# Serine hydroxymethyltransferase, cytosolic (Shmt1) in Mus musculus (entries 1 to 188 of 377)

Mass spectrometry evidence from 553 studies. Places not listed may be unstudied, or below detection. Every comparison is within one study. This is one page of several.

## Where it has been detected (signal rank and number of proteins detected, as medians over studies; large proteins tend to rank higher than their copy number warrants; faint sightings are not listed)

- spermatocytes | #280 of 7000 (1 study)
- gastruloids | #240 of 5000 (1 study)
- CGR8 cells | #320 of 6000 (1 study)
- liver | #290 of 4300 (99 studies, middle half 220 to 370)
- spermatogonia | #450 of 5900 (2 studies, 300 to 600)
- neuroblastoma tumor | #530 of 8200 (2 studies, 460 to 600)
- blood progenitor cells | #540 of 8300 (1 study)
- Th2 cells | #500 of 7200 (2 studies, 320 to 680)
- pluripotent stem cells | #510 of 7000 (1 study)
- embryonic stem cells | #500 of 4900 (26 studies, middle half 360 to 680)
- colon crypt stem cells | #300 of 1600 (1 study)
- round spermatids | #610 of 6100 (2 studies, 600 to 620)
- hepatocytes | #490 of 3900 (5 studies, 220 to 1200)
- IMG microglial cells | #700 of 7700 (2 studies, 540 to 860)
- MH22a cells | #640 of 6300 (1 study)
- lymph node T cells | #680 of 7000 (1 study)
- BMA3.1A7 cells | #620 of 5500 (1 study)
- large intestine | #720 of 7300 (1 study)
- hematopoietic progenitor cells | #710 of 6600 (1 study)
- preMegE bone marrow progenitors | #580 of 4200 (1 study)
- NSC-34 cells | #720 of 6300 (1 study)
- T cells | #710 of 6100 (3 studies, 670 to 1800)
- primary hepatocytes | #650 of 4900 (2 studies, 470 to 830)
- thymus | #820 of 7800 (3 studies, 530 to 2100)
- bone marrow pro/pre-B cells | #600 of 4200 (1 study)
- posterior presomitic mesoderm | #800 of 7400 (1 study)
- neocortex | #680 of 5100 (1 study)
- head | #720 of 5800 (1 study)
- bone marrow inflammatory monocytes | #780 of 6700 (1 study)
- intestinal organoids | #650 of 4600 (3 studies, 470 to 660)
- somites | #830 of 7500 (1 study)
- anterior presomitic mesoderm | #850 of 7500 (1 study)
- Ba/F3 cells | #690 of 4900 (3 studies, 440 to 870)
- jejunum | #670 of 4500 (4 studies, 130 to 740)
- small intestine | #730 of 5200 (3 studies, 320 to 1100)
- LM3 cells | #770 of 5800 (1 study)
- testis | #750 of 5500 (8 studies, middle half 700 to 810)
- activated splenocytes | #730 of 5000 (1 study)
- cytotoxic T cells | #840 of 6600 (5 studies, 690 to 1000)
- intestinal epithelial cells | #890 of 7300 (1 study)
- LLC cells | #770 of 5500 (1 study)
- activated CD4+ T cells | #720 of 4600 (2 studies, 610 to 830)
- intestinal crypts | #680 of 4100 (1 study)
- activated B cells | #940 of 7800 (2 studies, 790 to 1100)
- sperm | #690 of 4200 (3 studies, 610 to 1000)
- preCFU-E bone marrow progenitors | #720 of 4400 (1 study)
- pre-B cells | #610 of 3000 (2 studies, 440 to 770)
- colon absorptive progenitor cells | #450 of 1600 (1 study)
- muscle satellite cells | #580 of 2700 (1 study)
- distal colon | #860 of 6000 (1 study)
- CLU177 cells | #720 of 4100 (1 study)
- AML cells | #850 of 5600 (1 study)
- lung adenocarcinoma cells | #850 of 5500 (1 study)
- N9 microglia | #910 of 6300 (1 study)
- alveolar type 2 cells | #710 of 3700 (1 study)
- Pfa1 cells | #740 of 4100 (1 study)
- proximal colon | #910 of 5900 (1 study)
- kidney | #840 of 4800 (28 studies, middle half 620 to 1100)
- cecum | #790 of 4200 (1 study)
- T-cell blasts | #780 of 4100 (1 study)
- Hepa 1-6 cells | #950 of 6100 (2 studies, 860 to 1000)
- CD8+ T cells | #990 of 6500 (15 studies, middle half 550 to 1300)
- pancreatic epithelial cells | #920 of 5400 (1 study)
- BV-2 cells | #1000 of 6000 (5 studies, 460 to 1400)
- neural progenitor cells | #880 of 4600 (2 studies, 630 to 1100)
- small intestine epithelium | #870 of 4200 (2 studies, 370 to 1400)
- MEF cells | #960 of 5100 (1 study)
- activated T cells | #650 of 2300 (1 study)
- AML12 cells | #850 of 3900 (2 studies, 620 to 1100)
- reprogrammed hepatocytes | #860 of 3800 (1 study)
- immortalized bone marrow-derived macrophages | #930 of 4400 (5 studies, 570 to 1800)
- CD4+ T cells | #1100 of 6600 (8 studies, middle half 1000 to 1700)
- leukemia stem cells | #1100 of 6100 (2 studies, 810 to 1400)
- synovial fluid cells | #790 of 3100 (1 study)
- mIMCD-3 cells | #1000 of 5100 (2 studies, 980 to 1000)
- spleen T cells | #860 of 3300 (1 study)
- colon | #870 of 3400 (11 studies, middle half 800 to 930)
- Hoxb8-FL cells | #770 of 2600 (1 study)
- neural stem cells | #960 of 4000 (3 studies, 530 to 1000)
- colon enterocytes | #590 of 1500 (1 study)
- ileum | #950 of 3800 (2 studies, 890 to 1000)
- kidney tubules | #1200 of 6100 (2 studies, 990 to 1400)
- embryonic fibroblasts | #1200 of 5900 (22 studies, middle half 890 to 1900)
- intestine | #1200 of 6000 (4 studies, 740 to 1800)
- retinal progenitor cells | #1100 of 4700 (1 study)
- B cells | #1300 of 6800 (2 studies, 530 to 2100)
- iKras PDAC cells | #1100 of 5100 (1 study)
- NIH-3T3 cells | #1100 of 4600 (8 studies, middle half 790 to 1300)
- embryonic cerebral cortex | #1300 of 6200 (2 studies, 1200 to 1400)
- immortalized macrophages | #970 of 3400 (2 studies, 920 to 1000)
- Y1 cells | #970 of 3400 (1 study)
- ML-1 cells | #1400 of 7000 (1 study)
- colon secretory progenitor cells | #580 of 1100 (1 study)
- Paneth cells | #1200 of 4600 (1 study)
- colonic mucus | #680 of 1500 (1 study)
- lineage-negative bone marrow cells | #1100 of 4000 (1 study)
- pancreatic cancer organoids | #1300 of 5100 (1 study)
- NCU10K cells | #1100 of 3600 (1 study)
- kidney cortex | #740 of 1700 (2 studies, 480 to 1000)
- induced regulatory T cells | #1100 of 3800 (1 study)
- MIN6 cells | #1400 of 5600 (2 studies, 1200 to 1500)
- lung neutrophils | #1100 of 4000 (2 studies, 830 to 1500)
- submandibular gland | #1100 of 3900 (1 study)
- B16-F10 cells | #1600 of 7400 (1 study)
- Hoxb8 progenitor cells | #1300 of 4800 (1 study)
- Neuro-2a cells | #1300 of 5200 (4 studies, 780 to 1500)
- Paneth cells (Mus musculus with Salmonella enterica) | #1200 of 4600 (1 study)
- blastocyst | #1200 of 4400 (3 studies, 550 to 3400)
- splenic CD4+ T cells | #760 of 1700 (1 study)
- brown adipose tissue | #1200 of 4500 (10 studies, middle half 1000 to 1400)
- rectus femoris muscle | #970 of 2700 (1 study)
- ovary | #1600 of 6900 (2 studies, 1500 to 1600)
- blood myeloid cells | #1500 of 6000 (1 study)
- blood basophils | #1200 of 3700 (1 study)
- MPC3 cells | #970 of 2500 (1 study)
- oocytes | #1300 of 4700 (2 studies, 1100 to 1500)
- fetal liver HSPCs | #1200 of 3800 (1 study)
- colon (Mus musculus with Citrobacter rodentium) | #1400 of 4700 (1 study)
- tail tendon | #980 of 2300 (1 study)
- γδT17 cells | #1600 of 6100 (1 study)
- kidney (Mus musculus with Mouse kidney parvovirus) | #940 of 2100 (1 study)
- lung tumor-derived cells | #880 of 1800 (1 study)
- B16 cells | #1600 of 5600 (1 study)
- J774A.1 cells | #1600 of 5900 (1 study)
- pancreatic cancer cells | #1800 of 7100 (1 study)
- bone marrow | #1700 of 6200 (3 studies, 1200 to 2300)
- pancreas | #1800 of 7000 (3 studies, 1600 to 2600)
- small cell lung cancer cells | #1600 of 5700 (1 study)
- heart left ventricle | #1400 of 4200 (3 studies, 1100 to 1600)
- bone marrow monocytes | #1400 of 4100 (1 study)
- stomach | #1900 of 7700 (3 studies, 1600 to 2100)
- muscle | #1300 of 3500 (1 study)
- mammary tumor cells | #1200 of 2800 (2 studies, 1000 to 1300)
- spleen | #2000 of 7500 (9 studies, middle half 1700 to 2300)
- skin fibroblasts | #1700 of 5400 (1 study)
- skin | #1200 of 2600 (3 studies, 940 to 1200)
- urine | #1000 of 2000 (1 study)
- spinal cord neural stem cells | #1700 of 5400 (1 study)
- RAW264.7 cells | #1700 of 5300 (3 studies, 1500 to 1900)
- LSK hematopoietic stem and progenitor cells | #900 of 1500 (1 study)
- CT26 cells | #1100 of 2100 (1 study)
- spleen B cells | #1800 of 5900 (2 studies)
- skeletal muscle | #1400 of 3600 (9 studies, middle half 1400 to 1500)
- Th17 cells | #1600 of 4600 (2 studies, 670 to 2500)
- back skin | #1400 of 3600 (1 study)
- colon epithelial cells | #1600 of 4700 (5 studies, 850 to 2000)
- 3T3-L1 adipocytes | #1300 of 3000 (1 study)
- natural killer cells | #1600 of 4600 (1 study)
- muscle stem cells | #1900 of 5900 (2 studies, 1700 to 2000)
- E0771 cells | #1900 of 6000 (1 study)
- C2C12 cells | #1900 of 6100 (2 studies, 1100 to 2700)
- colon epithelium (Mus musculus with Citrobacter rodentium) | #1900 of 6300 (1 study)
- diaphragm | #1900 of 6100 (1 study)
- spinal cord macrophages | #2200 of 8400 (1 study)
- cortical thymic epithelial cells | #1300 of 2900 (1 study)
- embryo | #1800 of 5400 (2 studies, 540 to 3100)
- Pfa1 embryonic fibroblasts | #1100 of 1900 (1 study)
- naive CD8+ T cells | #1700 of 4700 (2 studies, 1500 to 2000)
- reticulocytes | #1300 of 2500 (1 study)
- left ventricle | #1800 of 4800 (5 studies, 900 to 2500)
- cortical neurons | #1900 of 5800 (6 studies, 540 to 5300)
- RIL-175 cells | #1100 of 1900 (1 study)
- hematopoietic stem cells | #1000 of 1500 (3 studies, 650 to 1300)
- mini-oocytes | #2000 of 6000 (1 study)
- embryo head | #2200 of 7400 (1 study)
- sublingual gland | #1600 of 3900 (1 study)
- quadriceps muscle | #1500 of 3100 (3 studies, 1300 to 1700)
- calvaria | #1800 of 4600 (1 study)
- glomerulus | #1700 of 4100 (4 studies, 970 to 1900)
- forepaw | #1600 of 3500 (1 study)
- primary myoblasts | #2000 of 5000 (2 studies, 1200 to 2800)
- prostate | #1600 of 3100 (2 studies)
- preosteoclasts | #2200 of 5600 (1 study)
- cardiomyocytes | #2200 of 5800 (2 studies, 1100 to 3400)
- abscess interface (Mus musculus with Staphylococcus aureus) | #1400 of 2200 (1 study)
- subcutaneous adipose tissue | #2300 of 6200 (2 studies, 1800 to 2900)
- marginal zone B cells | #2100 of 4900 (1 study)
- adipose tissue | #2400 of 6500 (1 study)
- splenic marginal zone B cells | #2100 of 4900 (1 study)
- gastrocnemius muscle | #1800 of 3800 (4 studies, 1400 to 2000)
- bone marrow-derived macrophages | #2400 of 6300 (5 studies, 2100 to 3000)
- femur | #2400 of 6200 (1 study)
- bone marrow neutrophils | #1900 of 4000 (3 studies, 1200 to 2100)
- pelvis | #2400 of 6100 (1 study)
- forearm bone | #2400 of 6400 (1 study)
- Hoxb8-derived neutrophils | #1900 of 3900 (1 study)
- kidney medullary cells | #2000 of 4200 (1 study)
- cardiac outflow tract | #2400 of 6200 (1 study)